## Membrane-enriched proteome of human middle frontal gyrus from older adults without Alzheimer's pathology (rows 1–420 of 1683)

Post-mortem middle frontal gyrus (Brodmann areas 8 and 9, with little white matter) was taken from cognitively intact older adults who had no Alzheimer's disease pathology at autopsy. The tissue was homogenized in sucrose buffer and cleared of nuclei and debris. The membranes were pelleted by ultracentrifugation and washed with alkaline sodium carbonate, which strips off loosely attached proteins, leaving a fraction rich in integral membrane proteins. Proteins were separated by gel into molecular-weight bands before label-free quantification by peptide ion intensity.

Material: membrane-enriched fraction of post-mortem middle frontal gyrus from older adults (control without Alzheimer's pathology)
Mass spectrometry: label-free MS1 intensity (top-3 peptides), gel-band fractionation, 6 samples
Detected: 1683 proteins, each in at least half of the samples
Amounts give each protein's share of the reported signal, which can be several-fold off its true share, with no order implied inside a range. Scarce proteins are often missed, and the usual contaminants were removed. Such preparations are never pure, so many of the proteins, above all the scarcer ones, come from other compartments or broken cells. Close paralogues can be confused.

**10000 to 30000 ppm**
PLP1 (Myelin proteolipid protein); TUBA1A (Tubulin alpha-1A chain); TUBA1B (Tubulin alpha-1B chain); TUBA3D (Tubulin alpha-3D chain); TUBA3E (Tubulin alpha-3E chain); TUBA4A (Tubulin alpha-4A chain); TUBA8 (Tubulin alpha-8 chain).

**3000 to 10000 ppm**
ACTB (Actin, cytoplasmic 1); ACTBL2 (Beta-actin-like protein 2); ACTC1 (Actin, alpha cardiac muscle 1); ACTG1 (Actin, cytoplasmic 2); ALDOA (Fructose-bisphosphate aldolase A); ALDOC (Fructose-bisphosphate aldolase C); ATP1A1 (Sodium/potassium-transporting ATPase subunit alpha-1); ATP1A2 (Sodium/potassium-transporting ATPase subunit alpha-2); ATP1A3 (Sodium/potassium-transporting ATPase subunit alpha-3); ATP1B1 (Sodium/potassium-transporting ATPase subunit beta-1); ATP4A (Potassium-transporting ATPase alpha chain 1); CAMK2A (calcium/calmodulin-dependent protein kinase type II subunit alpha isoform 1); CAMK2B (Calcium/calmodulin-dependent protein kinase type II subunit beta); CAMK2G (Calcium/calmodulin-dependent protein kinase type II subunit gamma); CD47 (Leukocyte surface antigen CD47).
CKB (Creatine kinase B-type); CLTC (Clathrin heavy chain 1); CNP (2',3'-cyclic-nucleotide 3'-phosphodiesterase); DNM1 (Dynamin-1); DPYSL2 (Dihydropyrimidinase-related protein 2); FTH1 (Ferritin heavy chain); FTL (Ferritin light chain); GAPDH (Glyceraldehyde-3-phosphate dehydrogenase); GFAP (Glial fibrillary acidic protein); GNA12 (Guanine nucleotide-binding protein subunit alpha-12); GNA13 (Guanine nucleotide-binding protein subunit alpha-13); GNAO1 (Guanine nucleotide-binding protein G(o) subunit alpha); GNB1 (Guanine nucleotide-binding protein G(I)/G(S)/G(T) subunit beta-1); GNB4 (Guanine nucleotide-binding protein subunit beta-4); GPM6A (Neuronal membrane glycoprotein M6-a).
HBA1 (Hemoglobin subunit alpha); HK1 (Hexokinase-1); MBP (Myelin basic protein); MT-CO2 (Cytochrome c oxidase subunit 2); MYO5A (Unconventional myosin-Va); NCAM1 (Neural cell adhesion molecule 1); POTEE (POTE ankyrin domain family member E); RTN3 (Reticulon-3); SLC1A2 (Excitatory amino acid transporter 2); SLC1A3 (Excitatory amino acid transporter 1); SLC25A3 (Solute carrier family 25 member 3); SLC25A4 (ADP/ATP translocase 1); SNAP25 (Synaptosomal-associated protein 25); STX1A (Syntaxin-1A); STX1B (Syntaxin-1B).
SYP (Synaptophysin); SYT1 (Synaptotagmin-1); TUBAL3 (Tubulin alpha chain-like 3); TUBB (Tubulin beta chain); TUBB2A (Tubulin beta-2A chain); TUBB2B (Tubulin beta-2B chain); TUBB3 (Tubulin beta-3 chain); TUBB4A (Tubulin beta-4A chain); TUBB4B (Tubulin beta-4B chain); TUBB6 (Tubulin beta-6 chain); VAMP2 (Vesicle-associated membrane protein 2); VDAC1 (Non-selective voltage-gated ion channel VDAC1); VDAC2 (Non-selective voltage-gated ion channel VDAC2); VDAC3 (Non-selective voltage-gated ion channel VDAC3).

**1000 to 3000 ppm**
ABAT (4-aminobutyrate aminotransferase, mitochondrial); ACO2 (Aconitate hydratase, mitochondrial); ACTR1A (Alpha-centractin); ALDH5A1 (Succinate-semialdehyde dehydrogenase, mitochondrial); ALDOB (Fructose-bisphosphate aldolase B); ANK2 (Ankyrin-2); AP2A1 (AP-2 complex subunit alpha-1); AP2A2 (AP-2 complex subunit alpha-2); AQP4 (Aquaporin-4); ATL1 (Atlastin-1); ATP1B2 (Sodium/potassium-transporting ATPase subunit beta-2); ATP2A2 (Sarcoplasmic/endoplasmic reticulum calcium ATPase 2); ATP2B1 (Plasma membrane calcium-transporting ATPase 1); ATP2B2 (plasma membrane calcium-transporting ATPase 2 isoform 2); ATP2B3 (Plasma membrane calcium-transporting ATPase 3); ATP2B4 (Plasma membrane calcium-transporting ATPase 4); ATP5F1A (ATP synthase F(1) complex subunit alpha, mitochondrial).
ATP5F1B (ATP synthase F(1) complex subunit beta, mitochondrial); ATP5PB (ATP synthase peripheral stalk subunit b, mitochondrial); ATP6AP1 (V-type proton ATPase subunit S1); ATP6V0A1 (V-type proton ATPase 116 kDa subunit a 1); ATP6V1B2 (V-type proton ATPase subunit B, brain isoform); ATP6V1E1 (V-type proton ATPase subunit E 1); CANX (Calnexin); CCT5 (T-complex protein 1 subunit epsilon); CEND1 (Cell cycle exit and neuronal differentiation protein 1); CHMP4B (Charged multivesicular body protein 4b); CLTCL1 (Clathrin heavy chain 2); CNTN1 (Contactin-1); CNTNAP2 (Contactin-associated protein-like 2); COX4I1 (Cytochrome c oxidase subunit 4 isoform 1, mitochondrial); COX5A (Cytochrome c oxidase subunit 5A, mitochondrial); COX5B (Cytochrome c oxidase subunit 5B, mitochondrial); CRMP1 (Dihydropyrimidinase-related protein 1).
CRYAB (Alpha-crystallin B chain); CYC1 (Cytochrome c1, heme protein, mitochondrial); DLAT (Dihydrolipoyllysine-residue acetyltransferase component of pyruvate dehydrogenase complex, mitochondrial); DLST (Dihydrolipoyllysine-residue succinyltransferase component of 2-oxoglutarate dehydrogenase complex, mitochondrial); DNM2 (Dynamin-2); DNM3 (Dynamin-3); DPP6 (dipeptidyl aminopeptidase-like protein 6 isoform 2); DPYSL3 (Dihydropyrimidinase-related protein 3); DPYSL4 (Dihydropyrimidinase-related protein 4); DYNC1H1 (Cytoplasmic dynein 1 heavy chain 1); EEF1A1 (Elongation factor 1-alpha 1); EEF1A2 (Elongation factor 1-alpha 2); ENDOD1 (Endonuclease domain-containing 1 protein); ENO1 (Alpha-enolase); ENO2 (Gamma-enolase); ENO3 (Beta-enolase); EPB41L3 (Band 4.1-like protein 3).
FH (Fumarate hydratase, mitochondrial); GAP43 (Neuromodulin); GDA (Guanine deaminase); GLS (Glutaminase kidney isoform, mitochondrial); GLUD1 (Glutamate dehydrogenase 1, mitochondrial); GLUD2 (Glutamate dehydrogenase 2, mitochondrial); GNAI1 (Guanine nucleotide-binding protein G(i) subunit alpha-1); GNAI2 (Guanine nucleotide-binding protein G(i) subunit alpha-2); GNAI3 (Guanine nucleotide-binding protein G(i) subunit alpha-3); GNB3 (Guanine nucleotide-binding protein G(I)/G(S)/G(T) subunit beta-3); GOT2 (Aspartate aminotransferase, mitochondrial); GPD2 (Glycerol-3-phosphate dehydrogenase, mitochondrial); GPI (Glucose-6-phosphate isomerase); GPM6B (Neuronal membrane glycoprotein M6-b); HBB (Hemoglobin subunit beta); HBD (Hemoglobin subunit delta); HK2 (Hexokinase-2).
HKDC1 (Hexokinase HKDC1); HSP90AA1 (Heat shock protein HSP 90-alpha); HSP90AB1 (Heat shock protein HSP 90-beta); HSP90B1 (Endoplasmin); HSPA12A (Heat shock 70 kDa protein 12A); HSPA2 (Heat shock-related 70 kDa protein 2); HSPA8 (Heat shock cognate 71 kDa protein); HUWE1 (E3 ubiquitin-protein ligase HUWE1); IGSF8 (Immunoglobulin superfamily member 8); IMMT (MICOS complex subunit MIC60); KRT18 (Keratin, type I cytoskeletal 18); KRT19 (Keratin, type I cytoskeletal 19); LDHA (L-lactate dehydrogenase A chain); LDHB (L-lactate dehydrogenase B chain); LSAMP (Limbic system-associated membrane protein); MAOA (Amine oxidase [flavin-containing] A); MAOB (Amine oxidase [flavin-containing] B).
MAP2K1 (Dual specificity mitogen-activated protein kinase kinase 1); MAPK10 (Mitogen-activated protein kinase 10); MAPT (Microtubule-associated protein tau); MOG (Myelin-oligodendrocyte glycoprotein); MYH9 (Myosin-9); NCAM2 (Neural cell adhesion molecule 2); NDUFA9 (NADH dehydrogenase [ubiquinone] 1 alpha subcomplex subunit 9, mitochondrial); NEGR1 (Neuronal growth regulator 1); NFASC (Neurofascin); NLN (Neurolysin, mitochondrial); NNT (NAD(P) transhydrogenase, mitochondrial); NPTN (Neuroplastin); NSF (Vesicle-fusing ATPase); OPCML (Opioid-binding protein/cell adhesion molecule); PFKP (ATP-dependent 6-phosphofructokinase, platelet type); PGK1 (Phosphoglycerate kinase 1); PHB2 (prohibitin-2 isoform 2).
PHGDH (D-3-phosphoglycerate dehydrogenase); PKLR (Pyruvate kinase PKLR); PKM (Pyruvate kinase PKM); PLEC (Plectin); PMPCB (Mitochondrial-processing peptidase subunit beta); POTEI (POTE ankyrin domain family member I isoform 2); POTEJ (POTE ankyrin domain family member J); PRKCB (Protein kinase C beta type); PRRT2 (Proline-rich transmembrane protein 2); PSMB5 (Proteasome subunit beta type-5); PYGB (Glycogen phosphorylase, brain form); RAB10 (Ras-related protein Rab-10); RAB2A (Ras-related protein Rab-2A); RAB3A (Ras-related protein Rab-3A); RAB3D (Ras-related protein Rab-3D); RAC1 (Ras-related C3 botulinum toxin substrate 1); RPS27A (Ubiquitin-ribosomal protein eS31 fusion protein).
RPS8 (Small ribosomal subunit protein eS8); RTN1 (Reticulon-1); RTN4 (Reticulon-4); SEPT7 (septin-7 isoform 3); SEPTIN7 (Septin-7); SFN (14-3-3 protein sigma); SFXN5 (Sideroflexin-5); SIRPA (Tyrosine-protein phosphatase non-receptor type substrate 1); SIRPB1 (Signal-regulatory protein beta-1 isoform 3); SIRPG (Signal-regulatory protein gamma); SLC17A7 (Vesicular glutamate transporter 1); SLC25A11 (Mitochondrial 2-oxoglutarate/malate carrier protein); SLC25A12 (Electrogenic aspartate/glutamate antiporter SLC25A12, mitochondrial); SLC25A13 (Electrogenic aspartate/glutamate antiporter SLC25A13, mitochondrial); SLC3A2 (Amino acid transporter heavy chain SLC3A2); SPTAN1 (Spectrin alpha chain, non-erythrocytic 1); SPTBN1 (Spectrin beta chain, non-erythrocytic 1).
SPTBN4 (Spectrin beta chain, non-erythrocytic 4); STXBP1 (Syntaxin-binding protein 1); SV2A (Synaptic vesicle glycoprotein 2A); SV2B (Synaptic vesicle glycoprotein 2B); SYNGR1 (Synaptogyrin-1); SYNGR3 (Synaptogyrin-3); SYT2 (Synaptotagmin-2); TAGLN3 (Transgelin-3); TNR (Tenascin-R); TUFM (Elongation factor Tu, mitochondrial); UQCRC1 (Cytochrome b-c1 complex subunit 1, mitochondrial); UQCRC2 (Cytochrome b-c1 complex subunit 2, mitochondrial); UQCRFS1 (Cytochrome b-c1 complex subunit Rieske, mitochondrial); VAMP1 (Vesicle-associated membrane protein 1); VAMP3 (Vesicle-associated membrane protein 3); VCAN (Versican core protein); VIM (Vimentin).
XP_003119499.2 (vesicle-fusing ATPase-like); YWHAB (14-3-3 protein beta/alpha); YWHAE (14-3-3 protein epsilon); YWHAG (14-3-3 protein gamma); YWHAH (14-3-3 protein eta); YWHAZ (14-3-3 protein zeta/delta).

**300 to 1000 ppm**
A2M (Alpha-2-macroglobulin); ACSL6 (Long-chain-fatty-acid--CoA ligase 6); ADD1 (Alpha-adducin); ALB (Albumin); ALDH2 (Aldehyde dehydrogenase, mitochondrial); ALDH6A1 (Methylmalonate-semialdehyde/malonate-semialdehyde dehydrogenase [acylating], mitochondrial); ALDH7A1 (Alpha-aminoadipic semialdehyde dehydrogenase); ANK3 (Ankyrin-3); ANXA6 (Annexin A6); AP2B1 (AP-2 complex subunit beta); AP2M1 (AP-2 complex subunit mu); APMAP (Adipocyte plasma membrane-associated protein); ATAD3C (ATPase family AAA domain-containing protein 3C); ATP2A1 (Sarcoplasmic/endoplasmic reticulum calcium ATPase 1); ATP5F1C (ATP synthase F(1) complex subunit gamma, mitochondrial); ATP5F1D (ATP synthase F(1) complex subunit delta, mitochondrial); ATP5MF (ATP synthase F(0) complex subunit f, mitochondrial).
ATP5MG (ATP synthase F(0) complex subunit g, mitochondrial); ATP5PD (ATP synthase peripheral stalk subunit d, mitochondrial); ATP6V0A2 (V-type proton ATPase 116 kDa subunit a 2); ATP6V0C (V-type proton ATPase 16 kDa proteolipid subunit c); ATP6V0D1 (V-type proton ATPase subunit d 1); ATP6V1A (V-type proton ATPase catalytic subunit A); ATP6V1B1 (V-type proton ATPase subunit B, kidney isoform); ATP6V1H (V-type proton ATPase subunit H); ATP8A1 (Phospholipid-transporting ATPase IA); BASP1 (Brain acid soluble protein 1); BSG (Basigin); C1QBP (Complement component 1 Q subcomponent-binding protein, mitochondrial); CADM2 (Cell adhesion molecule 2); CADM3 (Cell adhesion molecule 3); CAND1 (Cullin-associated NEDD8-dissociated protein 1); CAP1 (Adenylyl cyclase-associated protein 1); CAP2 (Adenylyl cyclase-associated protein 2).
CAPN1 (Calpain-1 catalytic subunit); CCT2 (T-complex protein 1 subunit beta); CCT4 (T-complex protein 1 subunit delta); CD44 (CD44 antigen); CD59 (CD59 glycoprotein); CD9 (CD9 antigen); CDH13 (Cadherin-13); CISD1 (CDGSH iron-sulfur domain-containing protein 1); CKMT1A (Creatine kinase U-type, mitochondrial); CLDN11 (Claudin-11); CNTNAP1 (Contactin-associated protein 1); CYB5R3 (NADH-cytochrome b5 reductase 3); CYFIP2 (Cytoplasmic FMR1-interacting protein 2); DES (Desmin); DNAJB1 (DnaJ homolog subfamily B member 1); DNAJC11 (DnaJ homolog subfamily C member 11); DNAJC5 (DnaJ homolog subfamily C member 5).
DPP10 (Inactive dipeptidyl peptidase 10); EEF2 (Elongation factor 2); ENPP6 (Glycerophosphocholine cholinephosphodiesterase ENPP6); EPB41L1 (Band 4.1-like protein 1); EPHX1 (Epoxide hydrolase 1); ERMN (Ermin); FASN (Fatty acid synthase); FLOT1 (Flotillin-1); FLOT2 (Flotillin-2); GABRA1 (Gamma-aminobutyric acid receptor subunit alpha-1); GABRA5 (Gamma-aminobutyric acid receptor subunit alpha-5); GAPDHS (Glyceraldehyde-3-phosphate dehydrogenase, testis-specific); GDAP1 (Ganglioside-induced differentiation-associated protein 1); GDI1 (Rab GDP dissociation inhibitor alpha); GDI2 (Rab GDP dissociation inhibitor beta); GJA1 (Gap junction alpha-1 protein); GLUL (Glutamine synthetase).
GNAS (protein ALEX XLas); GNG3 (Guanine nucleotide-binding protein G(I)/G(S)/G(O) subunit gamma-3); GOT1 (Aspartate aminotransferase, cytoplasmic); GSN (Gelsolin); HEPACAM (Hepatic and glial cell adhesion molecule); HK3 (Hexokinase-3); HNRNPA2B1 (Heterogeneous nuclear ribonucleoproteins A2/B1); HSPA1B (heat shock 70 kDa protein 1A/1B); HSPA1L (Heat shock 70 kDa protein 1-like); HSPA5 (Endoplasmic reticulum chaperone BiP); HSPA6 (Heat shock 70 kDa protein 6); HSPA9 (Stress-70 protein, mitochondrial); HSPD1 (60 kDa heat shock protein, mitochondrial); HSPH1 (Heat shock protein 105 kDa); IDH2 (Isocitrate dehydrogenase [NADP], mitochondrial); IDH3B (Isocitrate dehydrogenase [NAD] subunit beta, mitochondrial); INA (Alpha-internexin).
IPO7 (Importin-7); KIF5A (Kinesin heavy chain isoform 5A); KIF5B (Kinesin-1 heavy chain); KIF5C (Kinesin heavy chain isoform 5C); KRT7 (Keratin, type II cytoskeletal 7); KRT8 (Keratin, type II cytoskeletal 8); L1CAM (Neural cell adhesion molecule L1); LETM1 (Mitochondrial proton/calcium exchanger protein); LGALS1 (Galectin-1); LRPPRC (Leucine-rich PPR motif-containing protein, mitochondrial); MAP1A (Microtubule-associated protein 1A); MAP1B (Microtubule-associated protein 1B); MAP2 (Microtubule-associated protein 2); MARCKS (Myristoylated alanine-rich C-kinase substrate); MAT2A (S-adenosylmethionine synthase isoform type-2); MDH1 (Malate dehydrogenase, cytoplasmic); MDH2 (Malate dehydrogenase, mitochondrial).
MGST3 (Glutathione S-transferase 3, mitochondrial); MTCH1 (Mitochondrial carrier homolog 1); MYH10 (Myosin-10); MYH11 (Myosin-11); MYH14 (Myosin-14); NACA (Nascent polypeptide-associated complex subunit alpha); NDUFA11 (NADH dehydrogenase [ubiquinone] 1 alpha subcomplex subunit 11); NDUFA13 (NADH dehydrogenase [ubiquinone] 1 alpha subcomplex subunit 13); NDUFS1 (NADH-ubiquinone oxidoreductase 75 kDa subunit, mitochondrial); NDUFS2 (NADH dehydrogenase [ubiquinone] iron-sulfur protein 2, mitochondrial); NDUFV1 (NADH dehydrogenase [ubiquinone] flavoprotein 1, mitochondrial); NEFL (Neurofilament light polypeptide); NEFM (Neurofilament medium polypeptide); NRCAM (Neuronal cell adhesion molecule); NTM (Neurotrimin); OMG (Oligodendrocyte-myelin glycoprotein); OXCT1 (Succinyl-CoA:3-ketoacid coenzyme A transferase 1, mitochondrial).
PARP1 (Poly [ADP-ribose] polymerase 1); PC (Pyruvate carboxylase, mitochondrial); PDHA1 (Pyruvate dehydrogenase E1 component subunit alpha, somatic form, mitochondrial); PDHA2 (Pyruvate dehydrogenase E1 component subunit alpha, testis-specific form, mitochondrial); PEA15 (Astrocytic phosphoprotein PEA-15); PEBP1 (Phosphatidylethanolamine-binding protein 1); PFKL (ATP-dependent 6-phosphofructokinase, liver type); PFKM (ATP-dependent 6-phosphofructokinase, muscle type); PGK2 (Phosphoglycerate kinase 2); PHB1 (Prohibitin 1); PPP2R2C (Serine/threonine-protein phosphatase 2A 55 kDa regulatory subunit B gamma isoform); PRDX2 (Peroxiredoxin-2); PRKCA (Protein kinase C alpha type); PRR12 (Proline-rich protein 12); PRXL2A (Peroxiredoxin-like 2A); PSMA1 (Proteasome subunit alpha type-1); PSMA2 (Proteasome subunit alpha type-2).
PSMA3 (Proteasome subunit alpha type-3); PSMA4 (Proteasome subunit alpha type-4); PSMA5 (Proteasome subunit alpha type-5); PSMA6 (Proteasome subunit alpha type-6); PSMA7 (Proteasome subunit alpha type-7); PSMA8 (Proteasome subunit alpha-type 8); PSMB1 (Proteasome subunit beta type-1); PSMB2 (Proteasome subunit beta type-2); PSMB4 (Proteasome subunit beta type-4); PSMC3 (26S proteasome regulatory subunit 6A); RAB11B (Ras-related protein Rab-11B); RAB1A (Ras-related protein Rab-1A); RAB1B (Ras-related protein Rab-1B); RAB3C (Ras-related protein Rab-3C); RAB5A (Ras-related protein Rab-5A); RAB5C (Ras-related protein Rab-5C); RAB7A (Ras-related protein Rab-7a).
RAB8A (Ras-related protein Rab-8A); RALA (Ras-related protein Ral-A); RAP1A (Ras-related protein Rap-1A); RAP1B (Ras-related protein Rap-1b); RAP2A (Ras-related protein Rap-2a); RHOB (Rho-related GTP-binding protein RhoB); RPS18 (Small ribosomal subunit protein uS13); RPS3 (Small ribosomal subunit protein uS3); SCARB2 (Lysosome membrane protein 2); SCCPDH (Saccharopine dehydrogenase-like oxidoreductase); SEPTIN11 (Septin-11); SEPTIN2 (Septin-2); SEPTIN3 (Neuronal-specific septin-3); SEPTIN6 (Septin-6); SEPTIN8 (Septin-8); SFXN1 (Sideroflexin-1); SFXN3 (Sideroflexin-3).
SH3GL2 (Endophilin-A1); SLC12A5 (Solute carrier family 12 member 5); SLC1A4 (Neutral amino acid transporter A); SLC25A22 (Mitochondrial glutamate carrier 1); SLC6A1 (Sodium- and chloride-dependent GABA transporter 1); SNAP91 (Clathrin coat assembly protein AP180); SUCLA2 (Succinate--CoA ligase [ADP-forming] subunit beta, mitochondrial); SYN1 (Synapsin-1); SYN2 (Synapsin-2); TIMM44 (Mitochondrial import inner membrane translocase subunit TIM44); TKT (Transketolase); TLN2 (Talin-2); TMT1A (Thiol S-methyltransferase TMT1A); TMX3 (Protein disulfide-isomerase TMX3); TOMM40L (Mitochondrial import receptor subunit TOM40B); TOMM70 (Mitochondrial import receptor subunit TOM70); TPI1 (Triosephosphate isomerase).
TRAP1 (Heat shock protein 75 kDa, mitochondrial); UBA1 (Ubiquitin-like modifier-activating enzyme 1); UCHL1 (Ubiquitin carboxyl-terminal hydrolase isozyme L1); UGP2 (UTP--glucose-1-phosphate uridylyltransferase); UQCRQ (Cytochrome b-c1 complex subunit 8); USP5 (Ubiquitin carboxyl-terminal hydrolase 5); VARS1 (Valine--tRNA ligase); VCP (Transitional endoplasmic reticulum ATPase).

The most abundant proteins span several membrane types found in cortex: myelin components (PLP1, MBP, CNP), sodium/potassium-ATPase alpha subunits, the astrocytic glutamate transporters SLC1A3 and SLC1A2, synaptic vesicle and release proteins (synaptophysin, syntaxin-1A/B) and outer and inner mitochondrial membrane carriers (VDACs, ADP/ATP translocase 1). Tubulins and other peripheral proteins such as CaMKII and G-protein subunits remain prominent despite the carbonate wash. Many tubulin isoforms share most of their peptides, so their ranks relative to one another are not reliable.